Rattus norvegicus Sgsm3 – Small G protein signaling modulator 3

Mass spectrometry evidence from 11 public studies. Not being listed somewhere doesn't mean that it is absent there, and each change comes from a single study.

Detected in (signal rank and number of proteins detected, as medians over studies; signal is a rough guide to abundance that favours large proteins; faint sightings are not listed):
  PC12 cells  #590 of 2900 (2 studies, 340 to 840)
  cultured neuronal cells  #1800 of 6300 (1 study)
  submandibular gland  #1900 of 4700 (1 study)
  INS-1 832/13 cells  #1600 of 3200 (1 study)
  prostate  #1800 of 3900 (1 study)
  INS-1E cells  #5100 of 10000 (1 study)
  hippocampus  #4500 of 7300 (2 studies, 3700 to 5300)
  frontal cortex  #4500 of 6700 (1 study)
  neurointermediate lobe of pituitary  #5200 of 7800 (1 study)

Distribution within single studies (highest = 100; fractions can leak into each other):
  fractions of INS-1E cells: membranes 100, whole 52, cytoplasm 44, nucleus 35

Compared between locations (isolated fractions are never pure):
  membrane fraction vs total lysate [Rattus norvegicus INS-1E cells]: 1.5× higher (n=3)
  nucleus vs total lysate [Rattus norvegicus INS-1E cells]: 1.6× lower (n=3)